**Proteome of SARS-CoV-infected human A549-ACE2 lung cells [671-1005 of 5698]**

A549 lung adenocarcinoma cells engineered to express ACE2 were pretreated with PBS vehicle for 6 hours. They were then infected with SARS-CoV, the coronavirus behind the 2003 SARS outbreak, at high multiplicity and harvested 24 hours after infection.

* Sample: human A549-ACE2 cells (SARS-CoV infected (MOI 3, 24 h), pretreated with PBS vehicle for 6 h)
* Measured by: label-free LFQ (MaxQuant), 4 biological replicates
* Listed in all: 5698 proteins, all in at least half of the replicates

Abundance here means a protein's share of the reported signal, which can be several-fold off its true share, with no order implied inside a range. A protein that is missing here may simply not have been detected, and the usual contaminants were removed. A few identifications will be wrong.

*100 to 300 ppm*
* ABCE1 (ATP-binding cassette sub-family E member 1)
* ACAT2 (Acetyl-CoA acetyltransferase, cytosolic)
* ACOT2 (Acyl-coenzyme A thioesterase 2, mitochondrial)
* ACP1 (Low molecular weight phosphotyrosine protein phosphatase)
* ACSL3 (Fatty acid CoA ligase Acsl3)
* ACTR2 (Actin-related protein 2)
* ADAM10 (Disintegrin and metalloproteinase domain-containing protein 10)
* AFG3L2 (Mitochondrial inner membrane m-AAA protease component AFG3L2)
* AGFG1 (Arf-GAP domain and FG repeat-containing protein 1)
* AHCYL1 (S-adenosylhomocysteine hydrolase-like protein 1)
* AIFM1 (Apoptosis-inducing factor 1, mitochondrial)
* AIFM2 (Ferroptosis suppressor protein 1)
* AIMP1 (Aminoacyl tRNA synthase complex-interacting multifunctional protein 1)
* AIMP2 (Aminoacyl tRNA synthase complex-interacting multifunctional protein 2)
* ALCAM (CD166 antigen)
* ALDH2 (Aldehyde dehydrogenase, mitochondrial)
* ANP32E (Acidic leucine-rich nuclear phosphoprotein 32 family member E)
* AP2B1 (AP-2 complex subunit beta)
* APRT (Adenine phosphoribosyltransferase)
* ARPC2 (Actin-related protein 2/3 complex subunit 2)
* ARPC3 (Actin-related protein 2/3 complex subunit 3)
* ARPC5 (Actin-related protein 2/3 complex subunit 5)
* ARPP19 (cAMP-regulated phosphoprotein 19)
* ATOX1 (Copper transport protein ATOX1)
* ATP1A1 (Sodium/potassium-transporting ATPase subunit alpha-1)
* ATP5F1C (ATP synthase F(1) complex subunit gamma, mitochondrial)
* ATP5MG (ATP synthase F(0) complex subunit g, mitochondrial)
* ATP5MJ (ATP synthase F(0) complex subunit j, mitochondrial)
* ATP6V1A (V-type proton ATPase catalytic subunit A)
* ATP6V1B2 (V-type proton ATPase subunit B, brain isoform)
* ATXN2L (Ataxin-2-like protein)
* BAG3 (BAG family molecular chaperone regulator 3)
* BCAT2 (Branched-chain-amino-acid aminotransferase, mitochondrial)
* BCCIP (BRCA2 and CDKN1A-interacting protein)
* BCLAF1 (Bcl-2-associated transcription factor 1)
* BLM (RecQ-like DNA helicase BLM)
* BLVRA (Biliverdin reductase A)
* BOP1 (Ribosome biogenesis protein BOP1)
* BRIX1 (Ribosome biogenesis protein BRX1 homolog)
* BSG (Basigin)
* BZW1 (eIF5-mimic protein 2)
* C9orf78 (Splicing factor C9orf78)
* CAD (Multifunctional protein CAD)
* CAPRIN1 (Caprin-1)
* CAVIN1 (Caveolae-associated protein 1)
* CCAR1 (Cell division cycle and apoptosis regulator protein 1)
* CD151 (CD151 antigen)
* CD99 (CD99 antigen)
* CD99L2 (CD99 antigen-like protein 2)
* CDC37 (Hsp90 co-chaperone Cdc37)
* CDK1 (Cyclin-dependent kinase 1)
* CDV3 (Protein CDV3 homolog)
* CERS2 (Ceramide synthase 2)
* CHCHD3 (MICOS complex subunit MIC19)
* CHMP4B (Charged multivesicular body protein 4b)
* CKAP4 (Cytoskeleton-associated protein 4)
* CNDP2 (Cytosolic non-specific dipeptidase)
* CNPY2 (Protein canopy homolog 2)
* COA3 (Cytochrome c oxidase assembly factor 3 homolog, mitochondrial)
* COPB1 (Coatomer subunit beta)
* COPE (Coatomer subunit epsilon)
* CORO1B (Coronin-1B)
* COX5B (Cytochrome c oxidase subunit 5B, mitochondrial)
* COX6B1 (Cytochrome c oxidase subunit 6B1)
* COX6C (Cytochrome c oxidase subunit 6C)
* CPNE3 (Copine-3)
* CPSF1 (Cleavage and polyadenylation specificity factor subunit 1)
* CSNK2B (Casein kinase II subunit beta)
* CTNND1 (Catenin delta-1)
* CTSD (Cathepsin D)
* CUX1 (Homeobox protein cut-like 1)
* CYB5R3 (NADH-cytochrome b5 reductase 3)
* CYRIB (CYFIP-related Rac1 interactor B)
* DAB2 (Disabled homolog 2)
* DAZAP1 (DAZ-associated protein 1)
* DCTN2 (Dynactin subunit 2)
* DCTPP1 (dCTP pyrophosphatase 1)
* DDX39A (ATP-dependent RNA helicase DDX39A)
* DHX15 (ATP-dependent RNA helicase DHX15)
* DIAPH2 (Protein diaphanous homolog 2)
* DKC1 (H/ACA ribonucleoprotein complex subunit DKC1)
* DLST (Dihydrolipoyllysine-residue succinyltransferase component of 2-oxoglutarate dehydrogenase complex, mitochondrial)
* DNAJB1 (DnaJ homolog subfamily B member 1)
* DNAJB11 (DnaJ homolog subfamily B member 11)
* DNPH1 (5-hydroxymethyl-dUMP N-hydrolase)
* DSG2 (Desmoglein-2)
* DTYMK (Thymidylate kinase)
* DYNC1I2 (Cytoplasmic dynein 1 intermediate chain 2)
* ECH1 (Delta(3,5)-Delta(2,4)-dienoyl-CoA isomerase, mitochondrial)
* ECHS1 (Enoyl-CoA hydratase, mitochondrial)
* EFTUD2 (116 kDa U5 small nuclear ribonucleoprotein component)
* EGFR (Epidermal growth factor receptor)
* EHD2 (EH domain-containing protein 2)
* EIF1AX/EIF1AY (Eukaryotic translation initiation factor 1A, X-chromosomal)
* EIF2S2 (Eukaryotic translation initiation factor 2 subunit 2)
* EIF3C/EIF3CL (Eukaryotic translation initiation factor 3 subunit C)
* EIF3F (Eukaryotic translation initiation factor 3 subunit F)
* EIF3M (Eukaryotic translation initiation factor 3 subunit M)
* EIF4E (Eukaryotic translation initiation factor 4E)
* EIF5B (Eukaryotic translation initiation factor 5B)
* ELAVL1 (ELAV-like protein 1)
* ELOB (Elongin-B)
* ENO2 (Gamma-enolase)
* ENSA (Alpha-endosulfine)
* EPRS1 (Bifunctional glutamate/proline--tRNA ligase)
* ERP44 (Endoplasmic reticulum resident protein 44)
* ESD (S-formylglutathione hydrolase)
* ETFB (Electron transfer flavoprotein subunit beta)
* EWSR1 (RNA-binding protein EWS)
* FAF2 (FAS-associated factor 2)
* FAM50A (Protein FAM50A)
* FARSA (Phenylalanine--tRNA ligase alpha subunit)
* FARSB (Phenylalanine--tRNA ligase beta subunit)
* FMC1/LUC7L2 (Protein FMC1 homolog)
* FTH1 (Ferritin heavy chain)
* FUBP3 (Far upstream element-binding protein 3)
* GABARAPL1 (Gamma-aminobutyric acid receptor-associated protein-like 1)
* GARS1 (Glycine--tRNA ligase)
* GART (Trifunctional purine biosynthetic protein adenosine-3)
* GCN1 (Stalled ribosome sensor GCN1)
* GFPT1 (Glutamine--fructose-6-phosphate aminotransferase [isomerizing] 1)
* GLOD4 (Glyoxalase domain-containing protein 4)
* GLS (Glutaminase kidney isoform, mitochondrial)
* GLUD1 (Glutamate dehydrogenase 1, mitochondrial)
* GMPS (GMP synthase [glutamine-hydrolyzing])
* GNG5 (Guanine nucleotide-binding protein G(I)/G(S)/G(O) subunit gamma-5)
* GNPDA1 (Glucosamine-6-phosphate deaminase 1)
* GPRC5A (Retinoic acid-induced protein 3)
* H1-0 (Histone H1.0)
* H1-10 (Histone H1.10)
* H1-5 (Histone H1.5)
* HEXIM1 (Protein HEXIM1)
* HLA-A (HLA class I histocompatibility antigen, A alpha chain)
* HNRNPH3 (Heterogeneous nuclear ribonucleoprotein H3)
* HNRNPUL2 (Heterogeneous nuclear ribonucleoprotein U-like protein 2)
* HTATSF1 (17S U2 SnRNP complex component HTATSF1)
* IARS1 (Isoleucine--tRNA ligase, cytoplasmic)
* IARS2 (Isoleucine--tRNA ligase, mitochondrial)
* IDH3A (Isocitrate dehydrogenase [NAD] subunit alpha, mitochondrial)
* IGFBP4 (Insulin-like growth factor-binding protein 4)
* INTS7 (Integrator complex subunit 7)
* IPO5 (Importin-5)
* IST1 (IST1 homolog)
* ITGA6 (Integrin alpha-6)
* ITPA (Inosine triphosphate pyrophosphatase)
* JUP (Junction plakoglobin)
* KDM1A (Lysine-specific histone demethylase 1A)
* KIF3B (Kinesin-like protein KIF3B)
* KPNA1 (Importin subunit alpha-5)
* KPNA4 (Importin subunit alpha-3)
* LACTB2 (Endoribonuclease LACTB2)
* LAMTOR1 (Ragulator complex protein LAMTOR1)
* LMNB1 (Lamin-B1)
* LRRFIP1 (Leucine-rich repeat flightless-interacting protein 1)
* M6PR (Cation-dependent mannose-6-phosphate receptor)
* MANF (Mesencephalic astrocyte-derived neurotrophic factor)
* MAP1LC3B/MAP1LC3B2 (Microtubule-associated protein 1 light chain 3 beta)
* MAP2K2 (Dual specificity mitogen-activated protein kinase kinase 2)
* MARS1 (Methionine--tRNA ligase, cytoplasmic)
* MAVS (Mitochondrial antiviral-signaling protein)
* MCFD2 (Multiple coagulation factor deficiency protein 2)
* MCM2 (DNA replication licensing factor MCM2)
* MCM3 (DNA replication licensing factor MCM3)
* MCM7 (DNA replication licensing factor MCM7)
* ME1 (NADP-dependent malic enzyme)
* MESD (LRP chaperone MESD)
* METAP1 (Methionine aminopeptidase 1)
* METAP2 (Methionine aminopeptidase 2)
* MFF (Mitochondrial fission factor)
* MGST3 (Glutathione S-transferase 3, mitochondrial)
* MISP (Mitotic interactor and substrate of PLK1)
* MRPL12 (Large ribosomal subunit protein bL12m)
* MT-CO2 (Cytochrome c oxidase subunit 2)
* MTCH2 (Mitochondrial carrier homolog 2)
* MYBBP1A (Myb-binding protein 1A)
* MYO1B (Unconventional myosin-Ib)
* MYO1C (Unconventional myosin-Ic)
* NAPA (Alpha-soluble NSF attachment protein)
* NASP (Nuclear autoantigenic sperm protein)
* NDUFA8 (NADH dehydrogenase [ubiquinone] 1 alpha subcomplex subunit 8)
* NDUFAB1 (Acyl carrier protein, mitochondrial)
* NEDD8 (Ubiquitin-like protein NEDD8)
* NIPSNAP1 (Protein NipSnap homolog 1)
* NNMT (Nicotinamide N-methyltransferase)
* NOLC1 (Nucleolar and coiled-body phosphoprotein 1)
* NOP2 (28S rRNA (cytosine(4447)-C(5))-methyltransferase)
* NOP56 (Nucleolar protein 56)
* NPTN (Neuroplastin)
* NSFL1C (NSFL1 cofactor p47)
* NUDT21 (Cleavage and polyadenylation specificity factor subunit 5)
* NUDT5 (ADP-sugar pyrophosphatase)
* OLA1 (Obg-like ATPase 1)
* OVCA2 (Esterase OVCA2)
* PAFAH1B1 (Platelet-activating factor acetylhydrolase IB subunit beta)
* PAFAH1B3 (Platelet-activating factor acetylhydrolase IB subunit alpha1)
* PARP1 (Poly [ADP-ribose] polymerase 1)
* PBXIP1 (Pre-B-cell leukemia transcription factor-interacting protein 1)
* PDCD6 (Programmed cell death protein 6)
* PDLIM5 (PDZ and LIM domain protein 5)
* PEPD (Xaa-Pro dipeptidase)
* PES1 (Pescadillo homolog)
* PHGDH (D-3-phosphoglycerate dehydrogenase)
* PHPT1 (14 kDa phosphohistidine phosphatase)
* PIR (Pirin)
* PITRM1 (Presequence protease, mitochondrial)
* PLXNA1 (Plexin-A1)
* PML (Protein PML)
* POLR2A (DNA-directed RNA polymerase II subunit RPB1)
* PPM1G (Protein phosphatase 1G)
* PPP1CB (Serine/threonine-protein phosphatase PP1-beta catalytic subunit)
* PPP2CA (Serine/threonine-protein phosphatase 2A catalytic subunit alpha isoform)
* PSAP (Prosaposin)
* PSMA4 (Proteasome subunit alpha type-4)
* PSMB2 (Proteasome subunit beta type-2)
* PSMB3 (Proteasome subunit beta type-3)
* PSMB4 (Proteasome subunit beta type-4)
* PSMB6 (Proteasome subunit beta type-6)
* PSMC2 (26S proteasome regulatory subunit 7)
* PSMC4 (26S proteasome regulatory subunit 6B)
* PSMC5 (26S proteasome regulatory subunit 8)
* PSMC6 (26S proteasome regulatory subunit 10B)
* PSMD1 (26S proteasome non-ATPase regulatory subunit 1)
* PSMD10 (26S proteasome non-ATPase regulatory subunit 10)
* PSMD12 (26S proteasome non-ATPase regulatory subunit 12)
* PSMD3 (26S proteasome non-ATPase regulatory subunit 3)
* PSMD6 (26S proteasome non-ATPase regulatory subunit 6)
* PSME2 (Proteasome activator complex subunit 2)
* PTPRJ (Receptor-type tyrosine-protein phosphatase eta)
* PTRHD1 (Putative peptidyl-tRNA hydrolase PTRHD1)
* PUF60 (Poly(U)-binding-splicing factor PUF60)
* RAB14 (Ras-related protein Rab-14)
* RAB2A (Ras-related protein Rab-2A)
* RAB7A (Ras-related protein Rab-7a)
* RAD23B (UV excision repair protein RAD23 homolog B)
* RALY (RNA-binding protein Raly)
* RANBP2 (E3 SUMO-protein ligase RanBP2)
* RAP1B/RAP1BL (Ras-related protein Rap-1b)
* RARS1 (Arginine--tRNA ligase, cytoplasmic)
* RBM14 (RNA-binding protein 14)
* RBM8A (RNA-binding protein 8A)
* RDX (Radixin)
* RECQL5 (ATP-dependent DNA helicase Q5)
* REEP5 (Receptor expression-enhancing protein 5)
* RNPEP (Aminopeptidase B)
* RPA3 (Replication protein A 14 kDa subunit)
* RPL37 (Large ribosomal subunit protein eL37)
* RPS27L (Ribosomal protein eS27-like)
* RRBP1 (Ribosome-binding protein 1)
* RRM1 (Ribonucleoside-diphosphate reductase large subunit)
* RSL1D1 (Ribosomal L1 domain-containing protein 1)
* RTN4RL2 (Reticulon-4 receptor-like 2)
* S100A13 (Protein S100-A13)
* S100P (Protein S100-P)
* SAE1 (SUMO-activating enzyme subunit 1)
* SAFB2 (Scaffold attachment factor B2)
* SAR1A (Small COPII coat GTPase SAR1A)
* SCAMP3 (Secretory carrier-associated membrane protein 3)
* SDCBP (Syntenin-1)
* SEC31A (Protein transport protein Sec31A)
* SEC61B (Protein transport protein Sec61 subunit beta)
* SEPTIN9 (Septin-9)
* SERPINB1 (Leukocyte elastase inhibitor)
* SF3B2 (Splicing factor 3B subunit 2)
* SF3B3 (Splicing factor 3B subunit 3)
* SF3B4 (Splicing factor 3B subunit 4)
* SF3B5 (Splicing factor 3B subunit 5)
* SFXN1 (Sideroflexin-1)
* SIPA1L3 (Signal-induced proliferation-associated 1-like protein 3)
* SKP1 (S-phase kinase-associated protein 1)
* SLC2A1 (Solute carrier family 2, facilitated glucose transporter member 1)
* SLC6A6 (Sodium- and chloride-dependent taurine transporter)
* SMAP (Small acidic protein)
* SNRNP200 (U5 small nuclear ribonucleoprotein 200 kDa helicase)
* SNRPB/SNRPN (Small nuclear ribonucleoprotein-associated proteins B and B')
* SNX3 (Sorting nexin-3)
* SRP14 (Signal recognition particle 14 kDa protein)
* SRRM2 (Serine/arginine repetitive matrix protein 2)
* SRRT (Serrate RNA effector molecule homolog)
* SRXN1 (Sulfiredoxin-1)
* SSR4 (Translocon-associated protein subunit delta)
* SSRP1 (FACT complex subunit SSRP1)
* STAM (Signal transducing adapter molecule 1)
* STAT3 (Signal transducer and activator of transcription 3)
* STOM (Stomatin)
* STOML2 (Stomatin-like protein 2, mitochondrial)
* SUB1 (Activated RNA polymerase II transcriptional coactivator p15)
* SUCLG1 (Succinate--CoA ligase [ADP/GDP-forming] subunit alpha, mitochondrial)
* SUPT16H (FACT complex subunit SPT16)
* TARDBP (TAR DNA-binding protein 43)
* TECR (Very-long-chain enoyl-CoA reductase)
* TFRC (Transferrin receptor protein 1)
* TGM2 (Protein-glutamine gamma-glutamyltransferase 2)
* THRAP3 (Thyroid hormone receptor-associated protein 3)
* TICAM2/TMED7 (TIR domain-containing adapter molecule 2)
* TIMM50 (Mitochondrial import inner membrane translocase subunit TIM50)
* TK1 (Thymidine kinase, cytosolic)
* TLN2 (Talin-2)
* TM9SF3 (Transmembrane 9 superfamily member 3)
* TMA7 (Translation machinery-associated protein 7)
* TMED2 (Transmembrane emp24 domain-containing protein 2)
* TMEM97 (Sigma intracellular receptor 2)
* TMOD3 (Tropomodulin-3)
* TMPO (Lamina-associated polypeptide 2, isoform alpha)
* TMX1 (Thioredoxin-related transmembrane protein 1)
* TNS3 (Tensin-3)
* TOMM40 (Mitochondrial import receptor subunit TOM40 homolog)
* TOMM70 (Mitochondrial import receptor subunit TOM70)
* TOP2A (DNA topoisomerase 2-alpha)
* TRAM1 (Translocating chain-associated membrane protein 1)
* TRAP1 (Heat shock protein 75 kDa, mitochondrial)
* TRIM16/TRIM16L (Tripartite motif-containing protein 16)
* TRMT112 (Multifunctional methyltransferase subunit TRM112-like protein)
* TSN (Translin)
* TST (Thiosulfate sulfurtransferase)
* TUBB4A (Tubulin beta-4A chain)
* TUBB6 (Tubulin beta-6 chain)
* TXNDC17 (Thioredoxin domain-containing protein 17)
* TXNL1 (Thioredoxin-like protein 1)
* U2AF1 (Splicing factor U2AF 35 kDa subunit)
* UBA2 (SUMO-activating enzyme subunit 2)
* UBE2M (NEDD8-conjugating enzyme Ubc12)
* UBFD1 (Ubiquitin domain-containing protein UBFD1)
* UGCG (Ceramide glucosyltransferase)
* UQCRFS1/UQCRFS1P1 (Cytochrome b-c1 complex subunit Rieske, mitochondrial)
* UQCRH/UQCRHL (Cytochrome b-c1 complex subunit 6, mitochondrial)
* UTP4 (U3 small nucleolar RNA-associated protein 4 homolog)
* VAPB (Vesicle-associated membrane protein-associated protein B/C)
* VARS1 (Valine--tRNA ligase)
* VDAC3 (Non-selective voltage-gated ion channel VDAC3)
* VPS26A (Vacuolar protein sorting-associated protein 26A)
* XRN2 (5'-3' exoribonuclease 2)
* YARS1 (Tyrosine--tRNA ligase, cytoplasmic)
* YWHAH (14-3-3 protein eta)
* ZNF207 (BUB3-interacting and GLEBS motif-containing protein ZNF207)
* ZYX (Zyxin)